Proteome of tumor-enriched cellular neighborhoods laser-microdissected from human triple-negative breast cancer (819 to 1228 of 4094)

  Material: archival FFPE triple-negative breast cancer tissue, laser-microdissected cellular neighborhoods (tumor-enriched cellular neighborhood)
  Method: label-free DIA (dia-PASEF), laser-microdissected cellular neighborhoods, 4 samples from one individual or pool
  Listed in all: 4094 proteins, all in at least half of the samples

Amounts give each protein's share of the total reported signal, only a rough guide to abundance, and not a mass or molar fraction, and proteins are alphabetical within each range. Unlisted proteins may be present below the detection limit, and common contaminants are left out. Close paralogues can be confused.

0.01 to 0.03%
gene	protein id	description
ABCD1	P33897	ATP-binding cassette sub-family D member 1
ABCD3	P28288	ATP-binding cassette sub-family D member 3
ABCE1	P61221	ATP-binding cassette sub-family E member 1
ABHD14B	Q96IU4	Putative protein-lysine deacylase ABHD14B
ACTL6A	O96019	Actin-like protein 6A
ACTR1A	P61163	Alpha-centractin
ADH5	P11766	Alcohol dehydrogenase class-3
ADK	P55263	Adenosine kinase
ADSS2	P30520	Adenylosuccinate synthetase isozyme 2
AHCYL1	O43865	S-adenosylhomocysteine hydrolase-like protein 1
AIMP1	Q12904	Aminoacyl tRNA synthase complex-interacting multifunctional protein 1
AIP	O00170	AH receptor-interacting protein
AK4	P27144	Adenylate kinase 4, mitochondrial
AKR1A1	P14550	Aldo-keto reductase family 1 member A1
AKR7A2	O43488	Aflatoxin B1 aldehyde reductase member 2
ALDH18A1	P54886	Delta-1-pyrroline-5-carboxylate synthase
ALDH3A2	P51648	Aldehyde dehydrogenase family 3 member A2
ALDH6A1	Q02252	Methylmalonate-semialdehyde/malonate-semialdehyde dehydrogenase [acylating], mitochondrial
ANXA11	P50995	Annexin A11
AP1B1	Q10567	AP-1 complex subunit beta-1
AP2B1	P63010	AP-2 complex subunit beta
AP3B1	O00203	AP-3 complex subunit beta-1
APEH	P13798	Acylamino-acid-releasing enzyme
APOA4	P06727	Apolipoprotein A-IV
APOD	P05090	Apolipoprotein D
APOE	P02649	Apolipoprotein E
ARCN1	P48444	Coatomer subunit delta
ARG1	P05089	Arginase-1
ARGLU1	Q9NWB6	Arginine and glutamate-rich protein 1
ARHGDIB	P52566	Rho GDP-dissociation inhibitor 2
ARHGEF2	Q92974	Rho guanine nucleotide exchange factor 2
ARL6IP5	O75915	PRA1 family protein 3
ARL8B	Q9NVJ2	ADP-ribosylation factor-like protein 8B
ATAD3A	Q9NVI7	ATPase family AAA domain-containing protein 3A
ATP1B3	P54709	Sodium/potassium-transporting ATPase subunit beta-3
ATP5MF	P56134	ATP synthase F(0) complex subunit f, mitochondrial
ATP5MG	O75964	ATP synthase F(0) complex subunit g, mitochondrial
ATP6V0D1	P61421	V-type proton ATPase subunit d 1
ATP6V1B2	P21281	V-type proton ATPase subunit B, brain isoform
ATP6V1D	Q9Y5K8	V-type proton ATPase subunit D
ATP6V1G1	O75348	V-type proton ATPase subunit G 1
ATXN2L	Q8WWM7	Ataxin-2-like protein
B3GAT3	O94766	Galactosylgalactosylxylosylprotein 3-beta-glucuronosyltransferase 3
BAX	Q07812	Apoptosis regulator BAX
BAZ1A	Q9NRL2	Bromodomain adjacent to zinc finger domain protein 1A
BCKDHA	P12694	2-oxoisovalerate dehydrogenase subunit alpha, mitochondrial
BLVRA	P53004	Biliverdin reductase A
BLVRB	P30043	Flavin reductase (NADPH)
BPNT1	O95861	3'(2'),5'-bisphosphate nucleotidase 1
C9	P02748	Complement component C9
CA1	P00915	Carbonic anhydrase 1
CA9	Q16790	Carbonic anhydrase 9
CAD	P27708	Multifunctional protein CAD
CAPN2	P17655	Calpain-2 catalytic subunit
CAPNS1	P04632	Calpain small subunit 1
CARM1	Q86X55	Histone-arginine methyltransferase CARM1
CAST	P20810	Calpastatin
CCDC6	Q16204	Coiled-coil domain-containing protein 6
CD9	P21926	CD9 antigen
CDC5L	Q99459	Cell division cycle 5-like protein
CDK2	P24941	Cyclin-dependent kinase 2
CFH	P08603	Complement factor H
CGN	Q9P2M7	Cingulin
CHMP1B	Q7LBR1	Charged multivesicular body protein 1b
CLPP	Q16740	ATP-dependent Clp protease proteolytic subunit, mitochondrial
CLTB	P09497	Clathrin light chain B
CMPK1	P30085	UMP-CMP kinase
COL12A1	Q99715	Collagen alpha-1(XII) chain
COL18A1	P39060	Collagen alpha-1(XVIII) chain
COL4A2	P08572	Collagen alpha-2(IV) chain
COL5A1	P20908	Collagen alpha-1(V) chain
COLGALT1	Q8NBJ5	Procollagen galactosyltransferase 1
COPB1	P53618	Coatomer subunit beta
COPG2	Q9UBF2	Coatomer subunit gamma-2
COPS4	Q9BT78	COP9 signalosome complex subunit 4
COTL1	Q14019	Coactosin-like protein
COX5B	P10606	Cytochrome c oxidase subunit 5B, mitochondrial
CP	P00450	Ceruloplasmin
CPSF6	Q16630	Cleavage and polyadenylation specificity factor subunit 6
CRTAP	O75718	Cartilage-associated protein
CTNNB1	P35222	Catenin beta-1
CTNND1	O60716	Catenin delta-1
CTSZ	Q9UBR2	Cathepsin Z
CUTA	O60888	Protein CutA
CYB5R3	P00387	NADH-cytochrome b5 reductase 3
CYBRD1	Q53TN4	Plasma membrane ascorbate-dependent reductase CYBRD1
DBI	P07108	Acyl-CoA-binding protein
DBT	P11182	Lipoamide acyltransferase component of branched-chain alpha-keto acid dehydrogenase complex, mitochondrial
DCPS	Q96C86	m7GpppX diphosphatase
DCTN1	Q14203	Dynactin subunit 1
DDB1	Q16531	DNA damage-binding protein 1
DDI2	Q5TDH0	Protein DDI1 homolog 2
DDX23	Q9BUQ8	Probable ATP-dependent RNA helicase DDX23
DDX6	P26196	Probable ATP-dependent RNA helicase DDX6
DHCR24	Q15392	Delta(24)-sterol reductase
DHCR7	Q9UBM7	7-dehydrocholesterol reductase
DHRS1	Q96LJ7	Dehydrogenase/reductase SDR family member 1
DHRS7	Q9Y394	Dehydrogenase/reductase SDR family member 7
DNAJA1	P31689	DnaJ homolog subfamily A member 1
DNM1L	O00429	Dynamin-1-like protein
DNPEP	Q9ULA0	Aspartyl aminopeptidase
DPP3	Q9NY33	Dipeptidyl peptidase 3
DPYSL2	Q16555	Dihydropyrimidinase-related protein 2
DSC2	Q02487	Desmocollin-2
DSG2	Q14126	Desmoglein-2
DYNLRB1	Q9NP97	Dynein light chain roadblock-type 1
ECHDC1	Q9NTX5	Ethylmalonyl-CoA decarboxylase
EDC4	Q6P2E9	Enhancer of mRNA-decapping protein 4
EHD4	Q9H223	EH domain-containing protein 4
EIF2AK2	P19525	Interferon-induced, double-stranded RNA-activated protein kinase
EIF2S2	P20042	Eukaryotic translation initiation factor 2 subunit 2
EIF2S3	P41091	Eukaryotic translation initiation factor 2 subunit 3
EIF3D	O15371	Eukaryotic translation initiation factor 3 subunit D
EIF3E	P60228	Eukaryotic translation initiation factor 3 subunit E
EIF3H	O15372	Eukaryotic translation initiation factor 3 subunit H
EIF4B	P23588	Eukaryotic translation initiation factor 4B
EIF5B	O60841	Eukaryotic translation initiation factor 5B
EPB41L1	Q9H4G0	Band 4.1-like protein 1
ERLIN2	O94905	Erlin-2
ERO1A	Q96HE7	ERO1-like protein alpha
ERP29	P30040	Endoplasmic reticulum resident protein 29
ESYT2	A0FGR8	Extended synaptotagmin-2
F11R	Q9Y624	Junctional adhesion molecule A
FAF2	Q96CS3	FAS-associated factor 2
FAH	P16930	Fumarylacetoacetase
FAM120A	Q9NZB2	Constitutive coactivator of PPAR-gamma-like protein 1
FARSA	Q9Y285	Phenylalanine--tRNA ligase alpha subunit
FAU	P62861	Ubiquitin-like FUBI-ribosomal protein eS30 fusion protein
FBLN1	P23142	Fibulin-1
FKBP2	P26885	Peptidyl-prolyl cis-trans isomerase FKBP2
FKBP4	Q02790	Peptidyl-prolyl cis-trans isomerase FKBP4
FLAD1	Q8NFF5	FAD synthase
FLOT1	O75955	Flotillin-1
G3BP1	Q13283	Ras GTPase-activating protein-binding protein 1
GALK1	P51570	Galactokinase
GARS1	P41250	Glycine--tRNA ligase
GGCT	O75223	Gamma-glutamylcyclotransferase
GGT1/GGT2P	P19440	Glutathione hydrolase 1 proenzyme
GLG1	Q92896	Golgi apparatus protein 1
GLRX3	O76003	Glutaredoxin-3
GLS	O94925	Glutaminase kidney isoform, mitochondrial
GLUD1	P00367	Glutamate dehydrogenase 1, mitochondrial
GMFB	P60983	Glia maturation factor beta
GNA11	P29992	Guanine nucleotide-binding protein subunit alpha-11
GNB2	P62879	Guanine nucleotide-binding protein G(I)/G(S)/G(T) subunit beta-2
GNG12	Q9UBI6	Guanine nucleotide-binding protein G(I)/G(S)/G(O) subunit gamma-12
GOLM1	Q8NBJ4	Golgi membrane protein 1
GRB2	P62993	Growth factor receptor-bound protein 2
GSDME	O60443	Gasdermin-E
GSTO1	P78417	Glutathione S-transferase omega-1
GTPBP4	Q9BZE4	GTP-binding protein 4
GUSB	P08236	Beta-glucuronidase
H1-10	Q92522	Histone H1.10
H6PD	O95479	GDH/6PGL endoplasmic bifunctional protein
HACD3	Q9P035	Very-long-chain (3R)-3-hydroxyacyl-CoA dehydratase 3
HADH	Q16836	Hydroxyacyl-coenzyme A dehydrogenase, mitochondrial
HDAC2	Q92769	Histone deacetylase 2
HDAC6	Q9UBN7	Protein deacetylase HDAC6
HELZ2	Q9BYK8	3'-5' exoribonuclease HELZ2
HINT2	Q9BX68	Adenosine 5'-monophosphoramidase HINT2
HK2	P52789	Hexokinase-2
HLA-F	P30511	HLA class I histocompatibility antigen, alpha chain F
HNRNPDL	O14979	Heterogeneous nuclear ribonucleoprotein D-like
HNRNPH3	P31942	Heterogeneous nuclear ribonucleoprotein H3
HNRNPUL1	Q9BUJ2	Heterogeneous nuclear ribonucleoprotein U-like protein 1
HP	P00738	Haptoglobin
HPCAL1	P37235	Hippocalcin-like protein 1
HPX	P02790	Hemopexin
HSPH1	Q92598	Heat shock protein 105 kDa
IFITM1/IFITM3/IFITM2	P13164	Interferon-induced transmembrane protein 1
IGHM	P01871	Immunoglobulin heavy constant mu
IGHV3-7	P01780	Immunoglobulin heavy variable 3-7
IGKV2-28/IGKV2-40/IGKV2D-40/…	A0A075B6P5	Immunoglobulin kappa variable 2-28
IMPA2	O14732	Inositol monophosphatase 2
IMPDH2	P12268	Inosine-5'-monophosphate dehydrogenase 2
ITIH2	P19823	Inter-alpha-trypsin inhibitor heavy chain H2
ITIH4	Q14624	Inter-alpha-trypsin inhibitor heavy chain H4
IVD	P26440	Isovaleryl-CoA dehydrogenase, mitochondrial
KIF5B	P33176	Kinesin-1 heavy chain
KYNU	Q16719	Kynureninase
LAMA5	O15230	Laminin subunit alpha-5
LANCL1	O43813	Glutathione S-transferase LANCL1
LARP1	Q6PKG0	La-related protein 1
LBR	Q14739	Delta(14)-sterol reductase LBR
LNPK	Q9C0E8	Endoplasmic reticulum junction formation protein lunapark
LPP	Q93052	Lipoma-preferred partner
LRP2	P98164	Low-density lipoprotein receptor-related protein 2
LRRC59	Q96AG4	Leucine-rich repeat-containing protein 59
LYPLA1	O75608	Acyl-protein thioesterase 1
LYPLAL1	Q5VWZ2	Lysophospholipase-like protein 1
MAP4	P27816	Microtubule-associated protein 4
MAPK14	Q16539	Mitogen-activated protein kinase 14
MAPRE1	Q15691	Microtubule-associated protein RP/EB family member 1
MARCKS	P29966	Myristoylated alanine-rich C-kinase substrate
MAT2B	Q9NZL9	Methionine adenosyltransferase 2 subunit beta
MATR3	P43243	Matrin-3
MCCC2	Q9HCC0	Methylcrotonoyl-CoA carboxylase beta chain, mitochondrial
MCM2	P49736	DNA replication licensing factor MCM2
MCM4	P33991	DNA replication licensing factor MCM4
MCTS1	Q9ULC4	Malignant T-cell-amplified sequence 1
MLEC	Q14165	Malectin
MOCOS	Q96EN8	Molybdenum cofactor sulfurase
MRPL10	Q7Z7H8	Large ribosomal subunit protein uL10m
MYDGF	Q969H8	Myeloid-derived growth factor
MYO1B	O43795	Unconventional myosin-Ib
MYO1C	O00159	Unconventional myosin-Ic
NACA	E9PAV3	Nascent polypeptide-associated complex subunit alpha, muscle-specific form
NAP1L1	P55209	Nucleosome assembly protein 1-like 1
NAP1L4	Q99733	Nucleosome assembly protein 1-like 4
NAPRT	Q6XQN6	Nicotinate phosphoribosyltransferase
NCBP2	P52298	Nuclear cap-binding protein subunit 2
NCOA5	Q9HCD5	Nuclear receptor coactivator 5
NDUFA2	O43678	NADH dehydrogenase [ubiquinone] 1 alpha subcomplex subunit 2
NDUFB10	O96000	NADH dehydrogenase [ubiquinone] 1 beta subcomplex subunit 10
NDUFB4	O95168	NADH dehydrogenase [ubiquinone] 1 beta subcomplex subunit 4
NDUFS2	O75306	NADH dehydrogenase [ubiquinone] iron-sulfur protein 2, mitochondrial
NDUFS3	O75489	NADH dehydrogenase [ubiquinone] iron-sulfur protein 3, mitochondrial
NDUFV1	P49821	NADH dehydrogenase [ubiquinone] flavoprotein 1, mitochondrial
NENF	Q9UMX5	Neudesin
NIPSNAP3A	Q9UFN0	Protein NipSnap homolog 3A
NIT1	Q86X76	Deaminated glutathione amidase
NME2	P22392	Nucleoside diphosphate kinase B
NME3	Q13232	Nucleoside diphosphate kinase 3
NNT	Q13423	NAD(P) transhydrogenase, mitochondrial
NOLC1	Q14978	Nucleolar and coiled-body phosphoprotein 1
NOP2	P46087	28S rRNA (cytosine(4447)-C(5))-methyltransferase
NSF	P46459	Vesicle-fusing ATPase
NSUN2	Q08J23	RNA cytosine C(5)-methyltransferase NSUN2
NUDT19	A8MXV4	Acyl-coenzyme A diphosphatase NUDT19
NUTF2	P61970	Nuclear transport factor 2
OASL	Q15646	2'-5'-oligoadenylate synthase-like protein
OGFR	Q9NZT2	Opioid growth factor receptor
OPA1	O60313	Dynamin-like GTPase OPA1, mitochondrial
OTUB1	Q96FW1	Ubiquitin thioesterase OTUB1
OXCT1	P55809	Succinyl-CoA:3-ketoacid coenzyme A transferase 1, mitochondrial
P4HA1	P13674	Prolyl 4-hydroxylase subunit alpha-1
PABPN1	Q86U42	Polyadenylate-binding protein 2
PACSIN2	Q9UNF0	Protein kinase C and casein kinase substrate in neurons protein 2
PAK2	Q13177	Serine/threonine-protein kinase PAK 2
PCK2	Q16822	Phosphoenolpyruvate carboxykinase [GTP], mitochondrial
PCYOX1	Q9UHG3	Prenylcysteine oxidase 1
PDCD5	O14737	Programmed cell death protein 5
PDCD6	O75340	Programmed cell death protein 6
PDHB	P11177	Pyruvate dehydrogenase E1 component subunit beta, mitochondrial
PDHX	O00330	Pyruvate dehydrogenase protein X component, mitochondrial
PDXDC1	Q6P996	Pyridoxal-dependent decarboxylase domain-containing protein 1
PEPD	P12955	Xaa-Pro dipeptidase
PFDN2	Q9UHV9	Prefoldin subunit 2
PGAM1	P18669	Phosphoglycerate mutase 1
PGAM5	Q96HS1	Serine/threonine-protein phosphatase PGAM5, mitochondrial
PGM2	Q96G03	Phosphopentomutase
PIGS	Q96S52	GPI-anchor transamidase component PIGS
PIN1	Q13526	Peptidyl-prolyl cis-trans isomerase NIMA-interacting 1
PITRM1	Q5JRX3	Presequence protease, mitochondrial
PLIN2	Q99541	Perilipin-2
PLS3	P13797	Plastin-3
PMPCA	Q10713	Mitochondrial-processing peptidase subunit alpha
PMPCB	O75439	Mitochondrial-processing peptidase subunit beta
PON2	Q15165	Serum paraoxonase/arylesterase 2
POSTN	Q15063	Periostin
PPM1B	O75688	Protein phosphatase 1B
PPP1CA	P62136	Serine/threonine-protein phosphatase PP1-alpha catalytic subunit
PPP1CB	P62140	Serine/threonine-protein phosphatase PP1-beta catalytic subunit
PPP1R7	Q15435	Protein phosphatase 1 regulatory subunit 7
PPP2CB	P62714	Serine/threonine-protein phosphatase 2A catalytic subunit beta isoform
PPP3CA	Q08209	Protein phosphatase 3 catalytic subunit alpha
PPP4C	P60510	Serine/threonine-protein phosphatase 4 catalytic subunit
PRAF2	O60831	PRA1 family protein 2
PREP	P48147	Prolyl endopeptidase
PRKAR2A	P13861	cAMP-dependent protein kinase type II-alpha regulatory subunit
PRMT5	O14744	Protein arginine N-methyltransferase 5
PRPF19	Q9UMS4	Pre-mRNA-processing factor 19
PRPF6	O94906	Pre-mRNA-processing factor 6
PRPF8	Q6P2Q9	Pre-mRNA-processing-splicing factor 8
PSAP	P07602	Prosaposin
PSMA2	P25787	Proteasome subunit alpha type-2
PSMD12	O00232	26S proteasome non-ATPase regulatory subunit 12
PSMD13	Q9UNM6	26S proteasome non-ATPase regulatory subunit 13
PSMD14	O00487	26S proteasome non-ATPase regulatory subunit 14
PSMD3	O43242	26S proteasome non-ATPase regulatory subunit 3
PSMD8	P48556	26S proteasome non-ATPase regulatory subunit 8
PTGFRN	Q9P2B2	Prostaglandin F2 receptor negative regulator
PTGR1	Q14914	Prostaglandin reductase 1
PTK2B	Q14289	Protein-tyrosine kinase 2-beta
PTPN1	P18031	Tyrosine-protein phosphatase non-receptor type 1
PYGB	P11216	Glycogen phosphorylase, brain form
QARS1	P47897	Glutamine--tRNA ligase
QKI	Q96PU8	KH domain-containing RNA-binding protein QKI
RAB18	Q9NP72	Ras-related protein Rab-18
RAB1B	Q9H0U4	Ras-related protein Rab-1B
RAB2A	P61019	Ras-related protein Rab-2A
RAB4B	P61018	Ras-related protein Rab-4B
RAB5A	P20339	Ras-related protein Rab-5A
RAD23A	P54725	UV excision repair protein RAD23 homolog A
RANGAP1	P46060	Ran GTPase-activating protein 1
RBBP4	Q09028	Histone-binding protein RBBP4
RBM14	Q96PK6	RNA-binding protein 14
RCC2	Q9P258	Protein RCC2
REEP5	Q00765	Receptor expression-enhancing protein 5
RHEB	Q15382	GTP-binding protein Rheb
RO60	P10155	RNA-binding protein RO60
RPL3	P39023	Large ribosomal subunit protein uL3
RPL36	Q9Y3U8	Large ribosomal subunit protein eL36
RPL38	P63173	Large ribosomal subunit protein eL38
RPL5	P46777	Large ribosomal subunit protein uL18
RPS24	P62847	Small ribosomal subunit protein eS24
RRP9	O43818	U3 small nucleolar RNA-interacting protein 2
RRS1	Q15050	Ribosome biogenesis regulatory protein homolog
RTCB	Q9Y3I0	RNA-splicing ligase RtcB homolog
S100P	P25815	Protein S100-P
SAMM50	Q9Y512	Sorting and assembly machinery component 50 homolog
SARS1	P49591	Serine--tRNA ligase, cytoplasmic
SCARB2	Q14108	Lysosome membrane protein 2
SCP2	P22307	Sterol carrier protein 2
SEC11A	P67812	Signal peptidase complex catalytic subunit SEC11A
SEC23B	Q15437	Protein transport protein Sec23B
SEC31A	O94979	Protein transport protein Sec31A
SEPTIN11	Q9NVA2	Septin-11
SERBP1	Q8NC51	SERPINE1 mRNA-binding protein 1
SERPINA12	Q8IW75	Serpin A12
SERPINB1	P30740	Leukocyte elastase inhibitor
SERPINC1	P01008	Antithrombin-III
SERPING1	P05155	Plasma protease C1 inhibitor
SF1	Q15637	Splicing factor 1
SFN	P31947	14-3-3 protein sigma
SH3GL1	Q99961	Endophilin-A2
SHC1	P29353	SHC-transforming protein 1
SKP1	P63208	S-phase kinase-associated protein 1
SLFN5	Q08AF3	Schlafen family member 5
SMARCA5	O60264	SWI/SNF-related matrix-associated actin-dependent regulator of chromatin subfamily A member 5
SMC1A	Q14683	Structural maintenance of chromosomes protein 1A
SNRNP200	O75643	U5 small nuclear ribonucleoprotein 200 kDa helicase
SNRNP70	P08621	U1 small nuclear ribonucleoprotein 70 kDa
SNRPA	P09012	U1 small nuclear ribonucleoprotein A
SORD	Q00796	Sorbitol dehydrogenase
SPCS3	P61009	Signal peptidase complex subunit 3
SPR	P35270	Sepiapterin reductase
SPTAN1	Q13813	Spectrin alpha chain, non-erythrocytic 1
SPTBN1	Q01082	Spectrin beta chain, non-erythrocytic 1
SPTLC1	O15269	Serine palmitoyltransferase 1
SRP14	P37108	Signal recognition particle 14 kDa protein
SRP68	Q9UHB9	Signal recognition particle subunit SRP68
SRPRB	Q9Y5M8	Signal recognition particle receptor subunit beta
SRRM2	Q9UQ35	Serine/arginine repetitive matrix protein 2
SRRT	Q9BXP5	Serrate RNA effector molecule homolog
SRSF1	Q07955	Serine/arginine-rich splicing factor 1
SSR3	Q9UNL2	Translocon-associated protein subunit gamma
SSRP1	Q08945	FACT complex subunit SSRP1
STAT3	P40763	Signal transducer and activator of transcription 3
STAU1	O95793	Double-stranded RNA-binding protein Staufen homolog 1
STT3B	Q8TCJ2	Dolichyl-diphosphooligosaccharide--protein glycosyltransferase subunit STT3B
STXBP1	P61764	Syntaxin-binding protein 1
SUCLG2	Q96I99	Succinate--CoA ligase [GDP-forming] subunit beta, mitochondrial
SUGP2	Q8IX01	SURP and G-patch domain-containing protein 2
SUPT16H	Q9Y5B9	FACT complex subunit SPT16
TARS1	P26639	Threonine--tRNA ligase 1, cytoplasmic
TBCA	O75347	Tubulin-specific chaperone A
TCERG1	O14776	Transcription elongation regulator 1
TES	Q9UGI8	Testin
TFRC	P02786	Transferrin receptor protein 1
TM9SF2	Q99805	Transmembrane 9 superfamily member 2
TMED1	Q13445	Transmembrane emp24 domain-containing protein 1
TMED10	P49755	Transmembrane emp24 domain-containing protein 10
TMED5	Q9Y3A6	Transmembrane emp24 domain-containing protein 5
TMSB4X	P62328	Thymosin beta-4
TMX3	Q96JJ7	Protein disulfide-isomerase TMX3
TNPO1	Q92973	Transportin-1
TOM1	O60784	Target of Myb1 membrane trafficking protein
TOMM20	Q15388	Mitochondrial import receptor subunit TOM20 homolog
TOR1AIP1	Q5JTV8	Torsin-1A-interacting protein 1
TOR1B	O14657	Torsin-1B
TPD52	P55327	Tumor protein D52
TPD52L2	O43399	Tumor protein D54
TPR	P12270	Nucleoprotein TPR
TPT1	P13693	Translationally-controlled tumor protein
TRAPPC5	Q8IUR0	Trafficking protein particle complex subunit 5
TRIM21	P19474	E3 ubiquitin-protein ligase TRIM21
TSFM	P43897	Elongation factor Ts, mitochondrial
TST	Q16762	Thiosulfate sulfurtransferase
TTLL12	Q14166	Tubulin--tyrosine ligase-like protein 12
TXNDC17	Q9BRA2	Thioredoxin domain-containing protein 17
TXNDC5	Q8NBS9	Thioredoxin domain-containing protein 5
U2SURP	O15042	U2 snRNP-associated SURP motif-containing protein
UAP1	Q16222	UDP-N-acetylhexosamine pyrophosphorylase
UBE2L6	O14933	Ubiquitin/ISG15-conjugating enzyme E2 L6
UBE2M	P61081	NEDD8-conjugating enzyme Ubc12
UBQLN4	Q9NRR5	Ubiquilin-4
UBTF	P17480	Nucleolar transcription factor 1
UCHL5	Q9Y5K5	Ubiquitin carboxyl-terminal hydrolase isozyme L5
UFC1	Q9Y3C8	Ubiquitin-fold modifier-conjugating enzyme 1
UFD1	Q92890	Ubiquitin recognition factor in ER-associated degradation protein 1
UFL1	O94874	E3 UFM1-protein ligase 1
UGDH	O60701	UDP-glucose 6-dehydrogenase
UGGT1	Q9NYU2	UDP-glucose:glycoprotein glucosyltransferase 1
UNC45A	Q9H3U1	Protein unc-45 homolog A
UQCRFS1	P47985	Cytochrome b-c1 complex subunit Rieske, mitochondrial
USO1	O60763	General vesicular transport factor p115
USP5	P45974	Ubiquitin carboxyl-terminal hydrolase 5
VAMP3	Q15836	Vesicle-associated membrane protein 3
VARS1	P26640	Valine--tRNA ligase
VDAC3	Q9Y277	Non-selective voltage-gated ion channel VDAC3
VPS26A	O75436	Vacuolar protein sorting-associated protein 26A
VTN	P04004	Vitronectin
WARS1	P23381	Tryptophan--tRNA ligase, cytoplasmic
WASF2	Q9Y6W5	Actin-binding protein WASF2
WBP2	Q969T9	WW domain-binding protein 2
XPO1	O14980	Exportin-1
XPO7	Q9UIA9	Exportin-7
YTHDF3	Q7Z739	YTH domain-containing family protein 3
ZG16B	Q96DA0	Pancreatic adenocarcinoma up-regulated factor